**NOP15 – rRNA-binding ribosome biosynthesis protein, Candida albicans**

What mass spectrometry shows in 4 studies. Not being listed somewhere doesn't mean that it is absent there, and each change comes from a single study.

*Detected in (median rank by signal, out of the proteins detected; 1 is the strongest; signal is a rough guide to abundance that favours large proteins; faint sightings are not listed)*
* cultured cells; rank 1100 of 3600 (3 studies, 480 to 1100)
* bone marrow-derived macrophages (Mus musculus with Candida albicans); rank 4600 of 9300 (1 study)

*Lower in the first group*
* Lee medium vs YNB minimal medium [Candida albicans SC5314 cells]: 2.9× (n=4)